Postn (Periostin) in Mus musculus

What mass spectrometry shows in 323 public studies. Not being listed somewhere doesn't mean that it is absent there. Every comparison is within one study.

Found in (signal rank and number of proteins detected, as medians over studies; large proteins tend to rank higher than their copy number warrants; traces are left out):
- periodontal ligament	rank 3 of 500 (1 study)
- forepaw	rank 14 of 3500 (1 study)
- aortic root	rank 23 of 2400 (1 study)
- amniotic fluid	rank 19 of 530 (1 study)
- colon epithelium (Mus musculus with Citrobacter rodentium)	rank 78 of 6300 (1 study)
- mammary xenograft tumor (Homo sapiens with Mus musculus)	rank 93 of 8100 (1 study)
- humerus	rank 17 of 240 (1 study)
- back skin	rank 76 of 3600 (1 study)
- aorta	rank 90 of 3600 (5 studies, 23 to 250)
- distal colon	rank 130 of 6000 (1 study)
- ear dermis	rank 75 of 2000 (1 study)
- superior mesenteric artery	rank 100 of 2400 (1 study)
- cecum	rank 140 of 4200 (1 study)
- hepatocellular carcinoma tumor	rank 74 of 1100 (1 study)
- carotid artery	rank 39 of 300 (1 study)
- pancreatic ductal adenocarcinoma xenograft (Homo sapiens with Mus musculus)	rank 120 of 2800 (1 study)
- aortic arch	rank 96 of 1700 (3 studies, 23 to 99)
- back skin dermis	rank 100 of 1900 (1 study)
- proximal colon	rank 200 of 5900 (1 study)
- paw skin	rank 220 of 6900 (2 studies, 210 to 240)
- cecal submucosal edema	rank 130 of 2100 (1 study)
- tendon	rank 150 of 2300 (3 studies, 25 to 180)
- sciatic nerve	rank 260 of 5500 (6 studies, 54 to 970)
- lymph node fibroblastic reticular cells	rank 190 of 2800 (1 study)
- skin	rank 190 of 2600 (4 studies, 28 to 760)
- muscle-tendon junction	rank 230 of 3400 (1 study)
- thoracic aorta	rank 280 of 4400 (2 studies, 42 to 510)
- diaphragm	rank 340 of 6100 (1 study)
- colon	rank 260 of 3300 (12 studies, middle half 220 to 460)
- large intestine	rank 390 of 7300 (1 study)
- 3T3-L1 adipocytes	rank 260 of 3000 (1 study)
- colon (Mus musculus with Citrobacter rodentium)	rank 340 of 4700 (1 study)
- intestinal smooth muscle	rank 160 of 960 (1 study)
- stomach	rank 480 of 7700 (3 studies, 280 to 600)
- intestinal crypt (Paneth cell-enriched)	rank 190 of 1000 (1 study)
- cardiac outflow tract	rank 490 of 6200 (1 study)
- lung	rank 460 of 5000 (21 studies, middle half 190 to 880)
- ascites	rank 250 of 1500 (2 studies)
- subcutaneous white adipose tissue	rank 520 of 6100 (3 studies, 480 to 1700)
- embryo head	rank 580 of 7400 (1 study)
- blood plasma	rank 190 of 760 (13 studies, middle half 160 to 270)
- epididymal white adipose tissue	rank 520 of 5500 (4 studies, 180 to 830)
- calvaria	rank 480 of 4600 (1 study)
- NCU10K cells	rank 450 of 3600 (1 study)
- adipose tissue	rank 660 of 6500 (1 study)
- ileum	rank 330 of 1600 (3 studies, 270 to 520)
- muscle	rank 500 of 3500 (1 study)
- small mesenteric artery	rank 280 of 1100 (1 study)
- blood serum	rank 220 of 680 (4 studies, 96 to 250)
- heart left ventricle	rank 570 of 4200 (5 studies, 250 to 2800)
- lung tumor	rank 630 of 5000 (2 studies, 510 to 760)
- brown adipose tissue	rank 630 of 4300 (11 studies, middle half 490 to 720)
- pericytes	rank 690 of 5000 (1 study)
- subcutaneous adipose tissue	rank 820 of 6200 (2 studies, 530 to 1100)
- visceral adipose tissue	rank 850 of 6300 (2 studies, 610 to 1100)
- flexor digitorum brevis muscle	rank 440 of 1700 (1 study)
- gonadal adipose tissue	rank 920 of 6400 (1 study)
- right atrium	rank 870 of 5500 (2 studies, 540 to 1200)
- cornea (Mus musculus with Homo sapiens)	rank 350 of 830 (1 study)
- soleus muscle	rank 730 of 3500 (8 studies, middle half 560 to 1000)
- sublingual gland	rank 770 of 3900 (1 study)
- ileum (Mus musculus with Schistosoma mansoni)	rank 420 of 1100 (1 study)
- podocytes	rank 1100 of 7400 (1 study)
- colon epithelial cells	rank 1000 of 5800 (4 studies, 120 to 1900)
- lung fibroblasts	rank 1100 of 7100 (1 study)
- skeletal muscle	rank 840 of 3700 (12 studies, middle half 460 to 1300)
- small intestine	rank 1100 of 6000 (2 studies, 780 to 1400)
- skin fibroblasts	rank 1000 of 5400 (1 study)
- intestinal crypts	rank 860 of 3800 (2 studies, 220 to 1500)
- jejunum	rank 1000 of 5400 (3 studies, 400 to 3100)
- heart	rank 890 of 3900 (25 studies, middle half 680 to 1700)
- synovial fluid	rank 660 of 2000 (1 study)
- cornea	rank 520 of 1100 (1 study)
- left atrium	rank 1100 of 5300 (2 studies, 690 to 1600)
- middle cerebral artery	rank 570 of 1100 (1 study)
- tenocytes	rank 1400 of 6200 (1 study)
- submandibular gland	rank 1100 of 3900 (1 study)
- thymus	rank 1600 of 7900 (2 studies, 1200 to 2000)
- MPC3 cells	rank 920 of 2500 (1 study)
- extensor digitorum longus muscle	rank 750 of 1600 (1 study)
- dorsal root ganglion	rank 1700 of 7900 (3 studies, 1200 to 3200)
- pancreatic islets	rank 1400 of 5900 (3 studies, 440 to 3400)
- cochlea	rank 740 of 1500 (1 study)
- gonadal white adipocytes	rank 1700 of 7600 (1 study)
- embryonic fibroblasts	rank 1400 of 5000 (13 studies, middle half 920 to 2200)
- bronchoalveolar lavage fluid	rank 870 of 1900 (2 studies, 400 to 1400)
- cerebrospinal fluid	rank 920 of 2100 (2 studies, 860 to 980)
- neuroblastoma tumor	rank 2000 of 8200 (2 studies, 1900 to 2100)
- intestine	rank 2000 of 7600 (3 studies, 1600 to 2800)
- ovary	rank 1900 of 6900 (2 studies, 170 to 3600)
- cancer-associated fibroblasts	rank 1700 of 5500 (1 study)
- monocytic MDSCs	rank 1000 of 1900 (1 study)
- tibialis anterior muscle	rank 1100 of 2000 (3 studies, 300 to 1300)
- forearm bone	rank 1900 of 6400 (1 study)
- testis	rank 2300 of 8900 (2 studies, 170 to 4400)
- prostate	rank 1400 of 3100 (2 studies, 1300 to 1400)
- gastrocnemius muscle	rank 1500 of 3800 (4 studies, 1300 to 3000)
- fibroblasts	rank 2300 of 7900 (1 study)
- peripheral nerve	rank 1400 of 2900 (1 study)
- femur	rank 1600 of 3700 (2 studies, 36 to 3100)
- pelvis	rank 2100 of 6100 (1 study)
- saliva	rank 1500 of 2700 (1 study)
- right ventricle	rank 2000 of 4900 (3 studies, 1700 to 2700)
- granulosa cells	rank 1600 of 3200 (1 study)
- cardiomyocytes	rank 2200 of 5500 (1 study)
- tail tendon	rank 1400 of 2300 (1 study)
- Hoxb8-FL cells	rank 1500 of 2600 (1 study)
- triceps brachii muscle	rank 1300 of 2000 (1 study)
- pancreas	rank 2600 of 7900 (1 study)
- olfactory bulb	rank 1600 of 2800 (1 study)
- gastric epithelial cells	rank 2000 of 4400 (1 study)
- CD4+ T cells	rank 2600 of 7400 (2 studies, 2400 to 2800)
- heart infarct border zone	rank 1600 of 2900 (1 study)
- cerebral microvessels	rank 1500 of 2300 (1 study)
- left ventricle	rank 2300 of 4800 (5 studies, 1500 to 2900)
- bone marrow-derived macrophages	rank 2800 of 7200 (2 studies, 2500 to 3100)
- CD8+ T cells	rank 2800 of 7100 (3 studies, 1300 to 5000)
- reticulocytes	rank 1700 of 2500 (1 study)
- primary myoblasts	rank 2700 of 6000 (1 study)
- kidney	rank 3300 of 7400 (6 studies, 1100 to 3700)
- liver	rank 3300 of 7000 (21 studies, middle half 2300 to 4300)
- C2C12 myotubes	rank 3100 of 5400 (2 studies, 1700 to 4400)
- embryonic stem cells	rank 3200 of 5500 (2 studies, 3000 to 3500)
- brain	rank 3400 of 5900 (3 studies, 2500 to 5600)
- spleen	rank 4200 of 8100 (7 studies, 2100 to 5100)
- intestinal epithelial cells	rank 4800 of 7300 (1 study)

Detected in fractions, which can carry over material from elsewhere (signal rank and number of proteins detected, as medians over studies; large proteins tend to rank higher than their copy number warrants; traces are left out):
- dermal fibroblasts, culture medium	rank 5 of 510 (3 studies, 4 to 100)
- dermal fibroblasts, extracellular matrix	rank 6 of 180 (2 studies, 5 to 7)
- pancreas, extracellular matrix-enriched fraction	rank 20 of 1200 (1 study)
- pancreatic stellate cells, culture medium	rank 10 of 260 (1 study)
- fibroblasts, culture medium	rank 31 of 1900 (2 studies, 11 to 51)
- HEp3 xenograft tumor, extracellular matrix (Homo sapiens with Mus musculus)	rank 10 of 180 (1 study)
- MC3T3-E1 osteoblasts, extracellular vesicles	rank 21 of 650 (1 study)
- prostate dorsolateral lobe, extracellular matrix	rank 44 of 1200 (1 study)
- pancreas, extracellular matrix	rank 22 of 200 (1 study)
- urinary bladder, integral membranes	rank 94 of 1800 (1 study)
- lung, nuclear extract	rank 200 of 7400 (1 study)
- lung, insoluble fraction	rank 120 of 2000 (1 study)
- C2C12 myotubes, culture medium	rank 98 of 1200 (1 study)
- MC3T3-E1 cells, matrix vesicles	rank 130 of 1600 (1 study)
- 3T3-J2 fibroblasts, culture medium	rank 110 of 1100 (1 study)
- heart, decellularized extracellular matrix	rank 180 of 2600 (1 study)
- blood serum, depleted of abundant proteins	rank 110 of 780 (3 studies, 51 to 200)
- skeletal muscle, soluble fraction	rank 220 of 3100 (1 study)
- mouse embryonic fibroblasts, extracellular vesicles	rank 86 of 380 (1 study)
- lung, integral membranes	rank 210 of 2200 (1 study)
- astrocytes, culture medium	rank 270 of 3400 (1 study)
- blood serum, glycoprotein enrichment	rank 130 of 600 (1 study)
- pancreas, soluble fraction	rank 350 of 4000 (1 study)
- dermal microvascular endothelial cells, extracellular vesicles	rank 320 of 3300 (1 study)
- cytotoxic T cells, extracellular vesicles	rank 230 of 1500 (1 study)
- dental epithelium, nucleus	rank 260 of 2000 (1 study)
- gonadal white adipocytes, culture medium	rank 520 of 6900 (1 study)
- blood serum, VLDL	rank 220 of 960 (1 study)
- blood plasma, extracellular vesicles	rank 310 of 1700 (2 studies, 260 to 360)
- liver, extracellular matrix	rank 410 of 2800 (1 study)
- brain endothelial cells, extracellular vesicles	rank 600 of 4900 (1 study)
- heart, membranes	rank 860 of 4900 (1 study)
- primary myoblasts, cytoplasm	rank 800 of 3800 (1 study)
- tail tendon, soluble fraction	rank 720 of 2600 (1 study)
- bone marrow neutrophils, neutrophil extracellular traps (Mus musculus with SFTS virus)	rank 940 of 4200 (1 study)

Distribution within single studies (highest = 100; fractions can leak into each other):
- right atrium 100, left atrium 68, right ventricle 17, left ventricle 17
- intestinal smooth muscle 100, intestinal crypt (Paneth cell-enriched) 73, intestinal villus 4
- muscle-tendon junction 100, tendon 90, skeletal muscle 25
- kidney 100, liver 62, brain 37
- lung 100, stomach 76, large intestine 58, subcutaneous white adipose tissue 49, down to kidney 2
- paw skin 100, sciatic nerve 100, dorsal root ganglion 23, dorsal spinal cord 1
- fractions of 4T1 cells: small extracellular vesicles 100, large extracellular vesicles 47, 2800 g pellet 40, motile vesicles 20, down to blebbisomes 16

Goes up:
- low-quality vs standard-quality feeder layer, medium at 6 h, in conditioned medium of lethally irradiated mouse 3T3-J2 fibroblast feeder cells: 1.9-fold (n=3)
- low-quality vs standard-quality feeder layer, medium at 16 h, in conditioned medium of lethally irradiated mouse 3T3-J2 fibroblast feeder cells: 2.6-fold (n=3)
- obese vs lean mice, SEC-isolated AdEVs, in adipocyte-derived extracellular vesicles from epididymal white adipose tissue of male C57BL/6J mice, isolated by size-exclusion chromatography: 3.3-fold (n=4)
- TLR9 ligand added vs none, in wild-type B cells stimulated with anti-IgM and anti-CD40, in splenic CD23+ B cells from mice, purified and stimulated in vitro: 2.6-fold (n=4)
- TLR9 ligand added vs none, in Rock1 knockout B cells stimulated with anti-IgM and anti-CD40, in splenic CD23+ B cells from mice, purified and stimulated in vitro: 2.7-fold (n=4)
- 4 weeks vs 1 week of age, in brain of C57BL/6J mice: 4.3-fold (n=9)
- T-cadherin siRNA vs control siRNA, in C2C12 mouse myotubes: 2.4-fold (n=4)
- Citrobacter rodentium infection (14 days) vs uninfected, in Dhps floxed mice, in isolated colonic epithelial cells of mice: 9.4-fold (n=4)
- Citrobacter rodentium infection (14 days) vs uninfected, in epithelial Dhps-deleted mice, in isolated colonic epithelial cells of mice: 9.6-fold (n=3)
- epithelial Dhps deletion vs floxed control, both infected with Citrobacter rodentium, in isolated colonic epithelial cells of mice: 1.7-fold (n=3)
- CRM12 C. rodentium-attached cells (6 dpi) vs uninfected, in EpCAM+ colonic epithelial cells sorted from distal colon of C57BL/6 mice: 1.4-fold (n=3)
- C. rodentium-attached vs non-attached cells, wild-type infection at 6 dpi, in EpCAM+ colonic epithelial cells sorted from distal colon of C57BL/6 mice: 1.5-fold (n=3)
- C. rodentium-attached vs non-attached cells, CRM12 infection at 6 dpi, in EpCAM+ colonic epithelial cells sorted from distal colon of C57BL/6 mice: 1.5-fold (n=3)
- CYLD-deficient vs wild-type, day 4 of reprogramming, in mouse embryonic fibroblasts and early iPSC colonies during reprogramming with Yamanaka factors: 2.9-fold (n=3)
- 8 weeks high-fat diet vs 8 weeks regular chow, in epididymal visceral white adipose tissue of mice: 4.9-fold (n=5)
- 4 weeks high-fat diet then 4 weeks chow vs 8 weeks regular chow, in epididymal visceral white adipose tissue of mice: 3.4-fold (n=5)
- RDEB vs wild type, 10 weeks old, in forepaws of mice: 2.8-fold (n=3)
- Bud23 knockout (Mck-Cre) vs Cre-negative littermate control, in hearts of 26-day-old Bud23 fl/fl mice: 4.8-fold (n=3)
- heterozygous Chchd10 mutant knock-in vs wild type, in heart tissue of mice: 2.9-fold (n=4)
- AAV wild-type Rbm20 vs PBS, in wild-type mice, in hearts of mice: 3.9-fold (n=4)
- Rbm20-R636Q homozygous (DCM) vs wild type, both given PBS, in hearts of mice: 2.2-fold (n=4)
- desmin knock-out vs wild type, in left ventricular cardiac tissue of six-month-old mice: quantified only in desmin knock-out (n=5)
- Rbm20 P635L knock-in vs wild type, in NP-40 soluble fraction of left ventricles of 14-17 week old mice: 1.9-fold (n=6)
- Rbm20 R636Q knock-in vs wild type, in NP-40 soluble fraction of left ventricles of 14-17 week old mice: 1.6-fold (n=6)
- unilateral ureteral obstruction vs sham operation, in kidney of adult mice: quantified only in UUO (n=5)
- old (20 months) vs young (3 months), in left ventricle of male C57BL/6J mice: 2.7-fold (n=5)
- CCl4 vs olive oil control, in liver of male C57BL/6 mice: 2.1-fold (n=3)
- hepatocyte Tsc1 knockout with RagA GTP vs wild type, in livers of adult female mice after 24 h fasting: 1.6-fold (n=4)
- advanced NASH (fibrotic) vs normal, in liver of mice: 1.7-fold (n=8)
- bleomycin-induced fibrosis at day 28 vs healthy day 0, in lung tissue of mice: 1.7-fold (n=4)
- Ba-EVs (periodontitis model) vs control EVs, in extracellular vesicles from mouse macrophage cultures: 1.6-fold (n=3)
- monocytic MDSC vs TAM, in purified monocytic myeloid-derived suppressor cells differentiated ex vivo from bone marrow of C57BL/6 mice vs ex vivo differentiated bone marrow-derived myeloid cells of C57BL/6 mice cultured in B16F0-MCSF conditioned medium: 3.9-fold (n=3)
- Pkp2 conditional knockout vs control, in right ventricle of mice: 2.1-fold (n=5)
- old (20 months) vs young (3 months), in right ventricle of male C57BL/6J mice: 1.9-fold (n=5)
- high-fat diet, L-NAME and chronic hypoxia vs standard chow diet, in right ventricle of adult mice: 6.1-fold (n=4)
- chronic hypoxia vs standard chow diet (normoxia), in right ventricle of adult mice: 4.4-fold (n=4)
- CAG-TFAM overexpression vs control, in skeletal muscle of C57BL/6N mice: 2.6-fold (n=4)
- hypergravity (3 g) vs normal gravity (1 g), in soleus muscle of adult male C57BL/6J mice: 1.5-fold (n=5)
- smooth muscle-specific LRP1 knockout vs wild type, in superior mesenteric artery of 14-week-old mice: 2.7-fold (n=4)
- proximal tubule megalin deletion vs Cre-negative control, before cardiac arrest and CPR, in 24 h urine collections from adult LRP2(fl/fl);apoE-Cre mice: 36-fold (n=2)
- old (20 months) vs young (3 months), in ventricular septum of male C57BL/6J mice: 3.2-fold (n=5)

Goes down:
- Lactobacillus reuteri lysate vs untreated, day 2 of differentiation, in 3T3-L1 adipocytes differentiated in culture: 1.9-fold (n=4)
- 50 uM H2O2 for 6 h vs untreated, in mouse 661W photoreceptor-derived cells: 1.3-fold (n=3)
- 50 uM H2O2 for 12 h vs untreated, in mouse 661W photoreceptor-derived cells: 1.5-fold (n=3)
- day 15 vs day 13, in amniotic fluid of mouse fetuses: 2-fold (n=3)
- LPS and IL-4 (24 h) vs naive, in CD19+ B cells sorted from lymph nodes of adult C57BL/6 mice: 3.1-fold (n=3)
- anti-CD40 + IL-4 (40 h) vs naive, in B cells purified from lymph nodes of adult C57BL/6 mice: 9.9-fold (n=3)
- 5 days after Trypanosoma brucei brucei infection vs before infection, in haptoglobin-knockout mice, in blood plasma of haptoglobin-knockout mice: 2-fold (n=4)
- 12 days after Trypanosoma brucei brucei infection vs before infection, in control Black mice, in blood plasma of C57BL/6 (Black) mice: 3.4-fold (n=3)
- 12 days after Trypanosoma brucei brucei infection vs before infection, in haptoglobin-knockout mice, in blood plasma of haptoglobin-knockout mice: 3.8-fold (n=3)
- H. pylori gavage (4 weeks) vs water gavage, in serum of mice: 3.4-fold (n=6)
- high-fat diet vs normal chow diet, in interscapular brown adipose tissue of mice: 1.9-fold (n=4)
- 12 weeks high-fat diet vs chow diet, in wild type, in brown adipose tissue of mice: 2.1-fold (n=4)
- FOXK1 overexpression vs empty vector, both activated with CD3/CD28 for 24 h, in primary CD4+ T cells from mice transduced with a Foxk1 vector vs primary CD4+ T cells from mice transduced with an empty vector: 1.8-fold (n=4)
- CD3/CD28 activation for 48 h vs non-stimulated, empty vector, in primary CD4+ T cells from mice transduced with an empty vector: 2.4-fold (n=4)
- DSS colitis day 38 vs healthy, in decellularized extracellular matrix of colon from mice: 3.1-fold (n=5)
- DSS colitis day 80 vs healthy, in decellularized extracellular matrix of colon from mice: 3.6-fold (n=5)
- adenine-induced chronic kidney disease vs control diet, both vehicle-treated, in tibial cortical bone of adult male C57BL/6JCrl mice with bone marrow removed: 2.7-fold (n=5)
- Lrrc58 siRNA B vs scramble siRNA, in primary hepatocytes isolated from mouse liver, cultured: 1.6-fold (n=5)
- Coxiella burnetii infection vs uninfected, in extracellular vesicles from J774 mouse macrophage cultures: 1.7-fold
- 4 weeks vs 1 week of age, in kidney of C57BL/6J mice: 3.9-fold (n=10)
- NPLC0393 vs no NPLC0393, both with CCl4, in liver of male C57BL/6 mice: 1.5-fold (n=3)
- 4 weeks vs 1 week of age, in liver of C57BL/6J mice: 3.1-fold (n=10)
- IgE, IL-4 and IL-33 vs untreated, in cultured primary mouse mast cells: 1.6-fold (n=4)
- imiquimod with vehicle gel vs vehicle gel only, in back skin of adult mice: 1.6-fold (n=6)
- Lck knockout vs wild type, in thymus of mice: 3.7-fold (n=3)

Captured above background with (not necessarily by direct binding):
- C15-TurboID proximity labeling vs 802-TurboID control, in streptavidin pull-downs from mouse cells expressing ectromelia virus C15 protein constructs: 2.1-fold (n=5)
- TurboID pull-down vs general negative control, in TurboID streptavidin pull-downs from mouse embryonic fibroblast cells: 3.4-fold (n=5)
- anti-Yap IP vs IgG control IP, in hearts of adult mice: 2.9-fold (n=8)
- ECM enrichment vs non-enriched lysate, in lung tissue of mice: 2.4-fold (n=6, technical repeats)

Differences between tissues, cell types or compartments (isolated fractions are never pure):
- MoVes vs small EVs, in extracellular vesicles from mouse 4T1 breast cancer cells: 4.3-fold lower (n=3)
- MoVes vs large EVs, in extracellular vesicles from mouse 4T1 breast cancer cells: 2.6-fold lower (n=3)
- brain capillary fraction vs whole brain lysate, in Mus musculus: 11-fold higher (n=4)
- distal vs proximal colon epithelium, in Mus musculus: 2-fold higher (n=4)
- dorsal spinal cord vs dorsal root ganglia, in Mus musculus: 17-fold lower (n=6)
- crypt region (Paneth cell-enriched) vs villi, in laser-capture microdissected regions of mouse small intestine: 18-fold higher (n=3)
- villi vs crypts, both pair-fed, in Mus musculus: 5.3-fold lower (n=7)
- kidney vs brain, in Mus musculus: 2.7-fold higher (n=2)
- kidney vs liver, ZT4, in Mus musculus nuclear extract: 2.5-fold higher (n=3)
- left atrium vs left ventricle, in heart tissue of mice: 4-fold higher (n=3)
- liver vs brain, in Mus musculus: 1.7-fold higher (n=2)
- lung vs liver, ZT7, in Mus musculus nuclear extract: 78-fold higher (n=3)
- muscle-tendon junction vs central muscle, in soleus muscle of mice, dissected into parts: 3.3-fold higher (n=4)
- right atrium vs right ventricle, in heart tissue of mice: 5.4-fold higher (n=3)
- epithelial cell-enriched fraction vs whole jejunum tissue, in Mus musculus: 9.1-fold lower (n=9)
- tendon vs central muscle, in soleus muscle of mice, dissected into parts: 3.6-fold higher (n=4)